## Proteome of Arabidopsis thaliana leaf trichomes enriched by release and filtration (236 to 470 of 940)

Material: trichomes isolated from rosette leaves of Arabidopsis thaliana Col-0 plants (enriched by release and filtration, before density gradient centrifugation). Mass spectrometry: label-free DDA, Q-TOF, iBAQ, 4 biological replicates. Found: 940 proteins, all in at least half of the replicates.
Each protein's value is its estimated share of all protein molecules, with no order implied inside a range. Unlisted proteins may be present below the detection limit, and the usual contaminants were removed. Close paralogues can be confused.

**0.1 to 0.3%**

| Symbol | Name |
| --- | --- |
| At4g22485 | Bifunctional inhibitor/lipid-transfer protein/seed storage 2S albumin superfamily protein |
| CAT3 | Catalase-3 |
| FIP1 | GEM-like protein 1 |
| MORF8 | Multiple organellar RNA editing factor 8, chloroplastic/mitochondrial |
| PER31 | Peroxidase 31 |
| RPP2C | Large ribosomal subunit protein P2x |
| SBT1.8 | Subtilisin-like protease SBT1.8 |
| SOUL-1 | SOUL heme-binding family protein |
| TBL38 | Protein trichome birefringence-like 38 |

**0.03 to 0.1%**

| Gene | Name |
| --- | --- |
| ABCG36 | ABC transporter G family member 36 |
| ACT2 | Actin-2 |
| ACT3/ACT1 | Actin-3 |
| ADH2 | Alcohol dehydrogenase class-3 |
| AIG2B | Protein AIG2 B |
| ALDH2C4 | Aldehyde dehydrogenase family 2 member C4 |
| AMC4 | Metacaspase-4 |
| APA1 | Aspartic proteinase A1 |
| APG | GDSL esterase/lipase APG |
| APX1 | L-ascorbate peroxidase 1, cytosolic |
| APX3 | L-ascorbate peroxidase 3 |
| ARL8A | ADP-ribosylation factor-like protein 8a |
| At1g08110 | Lactoylglutathione lyase |
| At1g09640 | Probable elongation factor 1-gamma 1 |
| At1g22280 | Probable protein phosphatase 2C 9 |
| At1g29470 | Probable methyltransferase PMT24 |
| At1g33590 | Leucine-rich repeat (LRR) family protein |
| At1g48610 | Putative DNA-binding protein At1g48610 |
| At1g54780 | UPF0603 protein At1g54780, chloroplastic |
| At1g65820 | Glutathione S-transferase 3, mitochondrial |
| At1g74010 | strictosidine synthase |
| At2g21160 | Translocon-associated protein subunit alpha |
| At2g21250 | NAD(P)-linked oxidoreductase superfamily protein |
| At2g30620 | Histone H1.2 |
| At3g02880 | Probable inactive receptor kinase At3g02880 |
| At3g13930 | Dihydrolipoyllysine-residue acetyltransferase component 2 of pyruvate dehydrogenase complex, mitochondrial |
| At3g16530 | Lectin-like protein At3g16530 |
| At3g19340 | Aminopeptidase (DUF3754) |
| At3g26450 | Major latex protein, putative |
| At3g27570 | Sucrase/ferredoxin-like family protein |
| At3g28300/At3g28290 | UPF0496 protein At3g28300 |
| At3g47520 | Malate dehydrogenase, chloroplastic |
| At3g48460 | GDSL esterase/lipase At3g48460 |
| At3g55410 | 2-oxoglutarate dehydrogenase, mitochondrial |
| At4g17860 | Carboxyl-terminal proteinase-like protein, putative (DUF239) |
| At4g20830 | Berberine bridge enzyme-like 19 |
| At4g26390 | Probable pyruvate kinase, cytosolic isozyme |
| At4g34450 | Coatomer subunit gamma |
| At4g36945 | PLC-like phosphodiesterases superfamily protein |
| At5g05010 | Coatomer subunit delta |
| At5g08530 | NADH dehydrogenase [ubiquinone] flavoprotein 1, mitochondrial |
| At5g13200 | GEM-like protein 5 |
| At5g13450 | ATP synthase subunit O, mitochondrial |
| At5g19510 | Elongation factor 1-beta 2 |
| At5g39570 | Uncharacterized protein At5g39570 |
| At5g66420 | AT5G66420 protein |
| BAS1 | 2-Cys peroxiredoxin BAS1, chloroplastic |
| BETAB-AD/BETAC-AD | Beta-adaptin-like protein B |
| BGAL2 | Beta-galactosidase 2 |
| BGAL5 | Beta-galactosidase 5 |
| BIP2 | Heat shock 70 kDa protein BIP2 |
| BXL1 | Beta-D-xylosidase 1 |
| CAC2 | Biotin carboxylase, chloroplastic |
| CBR2 | NADH-cytochrome b5 reductase-like protein |
| CBSX3 | CBS domain-containing protein CBSX3, mitochondrial |
| CCaP1 | Cytosolic calcium-binding protein 1 |
| CCT7 | T-complex protein 1 subunit eta |
| CDC48A/CDC48E | Cell division control protein 48 homolog A |
| CHC1 | Clathrin heavy chain 1 |
| CHC2 | Clathrin heavy chain 2 |
| CICDH | Cytosolic isocitrate dehydrogenase [NADP] |
| CLB | Calcium-dependent lipid-binding protein |
| CLPR3 | ATP-dependent Clp protease proteolytic subunit-related protein 3, chloroplastic |
| COX5B-2 | Cytochrome c oxidase subunit 5b-2, mitochondrial |
| COX6B-1 | Cytochrome c oxidase subunit 6b-1 |
| CPK3 | Calcium-dependent protein kinase 3 |
| CYN | Cyanate hydratase |
| CYP18-4 | Peptidyl-prolyl cis-trans isomerase CYP18-4 |
| CYP19-1 | Peptidyl-prolyl cis-trans isomerase CYP19-1 |
| CYSC1 | Bifunctional L-3-cyanoalanine synthase/cysteine synthase C1, mitochondrial |
| CYTC-2 | Cytochrome c-2 |
| DHAR1 | Glutathione S-transferase DHAR1, mitochondrial |
| dl4665w | L-lactate dehydrogenase |
| DRP1C | Phragmoplastin DRP1C |
| DRP1E | Phragmoplastin DRP1E |
| DRT102 | DNA damage-repair/toleration protein DRT102 |
| EIF2 | protein-synthesizing GTPase |
| EIF4A1/TIF4A-3 | Eukaryotic initiation factor 4A-1 |
| EMB1467 | NADH dehydrogenase [ubiquinone] iron-sulfur protein 1, mitochondrial |
| ENODL1 | Early nodulin-like protein 1 |
| ERD10 | Dehydrin ERD10 |
| F26G5_50 | At3g44100 |
| FAD-OXR | Berberine bridge enzyme-like 22 |
| FAX1 | Protein FATTY ACID EXPORT 1, chloroplastic |
| FBA2 | Fructose-bisphosphate aldolase 2, chloroplastic |
| FLA1 | Fasciclin-like arabinogalactan protein 1 |
| FLDH | NAD(P)-binding Rossmann-fold superfamily protein |
| FUM1 | Fumarate hydratase 1, mitochondrial |
| GAPB | Glyceraldehyde-3-phosphate dehydrogenase GAPB, chloroplastic |
| GDH1 | Glutamate dehydrogenase 1 |
| GGT1 | Glutathione hydrolase 1 |
| GLN1-1 | Glutamine synthetase cytosolic isozyme 1-1 |
| GLN1-2 | Glutamine synthetase cytosolic isozyme 1-2 |
| GLY3 | Persulfide dioxygenase ETHE1 homolog, mitochondrial |
| GPX1 | Phospholipid hydroperoxide glutathione peroxidase 1, chloroplastic |
| GPX2 | Probable glutathione peroxidase 2 |
| GRF6/GRF8 | 14-3-3-like protein G-BOX factor 14 lambda |
| GRF9 | 14-3-3-like protein GF14 mu |
| GRXC2 | Glutaredoxin-C2 |
| GRXS17 | Monothiol glutaredoxin-S17 |
| HCF136 | Photosystem II stability/assembly factor HCF136, chloroplastic |
| HIR2 | Hypersensitive-induced response protein 2 |
| HIR3 | Hypersensitive-induced response protein 3 |
| HSP70-10 | Heat shock 70 kDa protein 10, mitochondrial |
| HSP70-14/HSP70-15 | Heat shock 70 kDa protein 14 |
| HSP70-3 | Heat shock 70 kDa protein 3 |
| HSP70-9 | Heat shock 70 kDa protein 9, mitochondrial |
| HSP90-2 | Heat shock protein 90-2 |
| IDH1 | Isocitrate dehydrogenase [NAD] regulatory subunit 1, mitochondrial |
| IDH5 | Isocitrate dehydrogenase [NAD] catalytic subunit 5, mitochondrial |
| IMPA2 | Importin subunit alpha-2 |
| KOR | Endoglucanase 25 |
| KPNB1 | Importin subunit beta-1 |
| LACS4 | Long chain acyl-CoA synthetase 4 |
| LEA14 | Probable desiccation-related protein LEA14 |
| LFNR2 | Ferredoxin--NADP reductase, leaf isozyme 2, chloroplastic |
| LHCA2 | Photosystem I chlorophyll a/b-binding protein 2, chloroplastic |
| MAP65-1 | 65-kDa microtubule-associated protein 1 |
| MCO15.13 | glucan endo-1,3-beta-D-glucosidase |
| MDAR1 | Monodehydroascorbate reductase 1, peroxisomal |
| MDAR5 | Monodehydroascorbate reductase, chloroplastic/mitochondrial |
| MDH1 | Malate dehydrogenase 1, cytoplasmic |
| MJB21.9 | glucan endo-1,3-beta-D-glucosidase |
| MLP423 | MLP-like protein 423 |
| MLP43 | MLP-like protein 43 |
| MPPalpha1 | Probable mitochondrial-processing peptidase subunit alpha-1, mitochondrial |
| MPPbeta | Probable mitochondrial-processing peptidase subunit beta, mitochondrial |
| MSBP1 | Membrane steroid-binding protein 1 |
| MSR1 | Protein MANNAN SYNTHESIS-RELATED 1 |
| NAD-ME1 | NAD-dependent malic enzyme 1, mitochondrial |
| NAD-ME2 | NAD-dependent malic enzyme 2, mitochondrial |
| NADP-ME2 | NADP-dependent malic enzyme 2 |
| NDK1 | Nucleoside diphosphate kinase 1 |
| NDPK2 | Nucleoside diphosphate kinase II, chloroplastic |
| NPC3 | Non-specific phospholipase C3 |
| NRP1 | Nodulin-related protein 1 |
| NRS/ER | Bifunctional dTDP-4-dehydrorhamnose 3,5-epimerase/dTDP-4-dehydrorhamnose reductase |
| NSF | Vesicle-fusing ATPase |
| NSP1/NSP4 | Thiohydroximate-O-sulfate sulfur/sulfate-lyase (nitrile-forming) NSP1 |
| OASC | Cysteine synthase, mitochondrial |
| OMT1 | Flavone 3'-O-methyltransferase 1 |
| OSCA3.1 | Hyperosmolality-gated Ca2+ permeable channel 3.1 |
| OST48 | Dolichyl-diphosphooligosaccharide--protein glycosyltransferase 48 kDa subunit |
| PAE12 | Pectin acetylesterase 12 |
| PAP26 | Bifunctional purple acid phosphatase 26 |
| PAP6 | Plastid-lipid-associated protein 6, chloroplastic |
| PATL3 | Patellin-3 |
| PBD2 | Proteasome subunit beta type-2-B |
| PBF1 | Proteasome subunit beta type-1 |
| PBP1 | PYK10-binding protein 1 |
| PDIL1-2 | Protein disulfide isomerase-like 1-2 |
| PER42 | Peroxidase 42 |
| petA | Cytochrome f |
| petB | Cytochrome b6 |
| PFK1 | ATP-dependent 6-phosphofructokinase 1 |
| PGD1 | 6-phosphogluconate dehydrogenase, decarboxylating 1, chloroplastic |
| PGD2 | 6-phosphogluconate dehydrogenase, decarboxylating 2 |
| PGDH1 | D-3-phosphoglycerate dehydrogenase 1, chloroplastic |
| PGK3 | Phosphoglycerate kinase 3, cytosolic |
| PHB1 | Prohibitin-1, mitochondrial |
| PIP1-2 | Aquaporin PIP1-2 |
| PIP2-7 | Aquaporin PIP2-7 |
| PMD2 | Peroxisomal and mitochondrial division factor 2 |
| POP2 | Gamma-aminobutyrate transaminase POP2, mitochondrial |
| PRXQ | Peroxiredoxin Q, chloroplastic |
| psaA | Photosystem I P700 chlorophyll a apoprotein A1 |
| psaD1/PSAD2 | Photosystem I reaction center subunit II-1, chloroplastic |
| psbD | Photosystem II D2 protein |
| PUMP1 | Mitochondrial uncoupling protein 1 |
| RABA1F/RABA1C/RABA1D/… | Ras-related protein RABA1f |
| RABA2C/RABA2B | Ras-related protein RABA2c |
| RD2 | Adenine nucleotide alpha hydrolases-like superfamily protein |
| RD29A | Low-temperature-induced 78 kDa protein |
| RGP1 | UDP-arabinopyranose mutase 1 |
| RICE1 | Protein RISC-INTERACTING CLEARING 3'-5' EXORIBONUCLEASE 1 |
| RPL12B | Large ribosomal subunit protein uL11y |
| RPL12C/RPL12A | Large ribosomal subunit protein bL12cx |
| RPL13AA | Large ribosomal subunit protein uL13z |
| RPL13AB | Large ribosomal subunit protein uL13y |
| RPL18AB/RPL18AD | Large ribosomal subunit protein eL20y |
| RPL19A | Large ribosomal subunit protein eL19x |
| RPL26A | Large ribosomal subunit protein uL24z |
| RPL27AB/RPL27AC | Large ribosomal subunit protein uL15y |
| RPL7B | Large ribosomal subunit protein uL30y |
| RPL8A/RPL8C | Large ribosomal subunit protein uL2z |
| RPN2 | Dolichyl-diphosphooligosaccharide--protein glycosyltransferase subunit 2 |
| RPN5A | 26S proteasome non-ATPase regulatory subunit 12 homolog A |
| RPN7 | 26S proteasome non-ATPase regulatory subunit 6 homolog |
| RPS11A | Small ribosomal subunit protein uS17z |
| RPS13B/RPS13A | Small ribosomal subunit protein uS15y |
| RPS16C/RPS16B | Small ribosomal subunit protein uS9x |
| RPS2C | Small ribosomal subunit protein uS5x |
| RPS3AB | Small ribosomal subunit protein eS1y |
| RPT4B/RPT4A | 26S proteasome regulatory subunit S10B homolog B |
| RTNLB1 | Reticulon-like protein B1 |
| RTNLB5/RTNLB6 | Reticulon-like protein B5 |
| SAP1 | Eukaryotic aspartyl protease family protein |
| SBT1.6 | Subtilisin-like protease SBT1.6 |
| SBT1.7 | Subtilisin-like protease SBT1.7 |
| SEC31B | Protein transport protein SEC31 homolog B |
| SKP1A/SKP1B | SKP1-like protein 1A |
| SKS5 | AT1G76160 protein |
| SKU5 | Monocopper oxidase-like protein SKU5 |
| STP1 | Sugar transport protein 1 |
| SYP71 | Syntaxin-71 |
| SYT1 | Synaptotagmin-1 |
| SYT5 | Synaptotagmin-5 |
| T22E16.90 | glucan endo-1,3-beta-D-glucosidase |
| T23J7.130 | Aldose 1-epimerase |
| TET8 | Tetraspanin-8 |
| TIF3H1 | Eukaryotic translation initiation factor 3 subunit H |
| TIP1-2 | Aquaporin TIP1-2 |
| TIP2-2 | Probable aquaporin TIP2-2 |
| TKL-1 | Transketolase-1, chloroplastic |
| TMN12 | Transmembrane 9 superfamily member 12 |
| TMN3/TMN2 | Transmembrane 9 superfamily member 3 |
| TOL1 | TOM1-like protein 1 |
| TRA2 | Aldolase-type TIM barrel family protein |
| TUBB6 | Tubulin beta-6 chain |
| VDAC2 | Mitochondrial outer membrane protein porin 2 |
| VDAC3 | Mitochondrial outer membrane protein porin 3 |
| VHA-a2 | V-type proton ATPase subunit a2 |
| VLN4 | Villin-4 |
| XTH4 | Xyloglucan endotransglucosylase/hydrolase protein 4 |
| XYLA | Xylose isomerase |
| YIP4B/YIP4A | Protein YIP4b |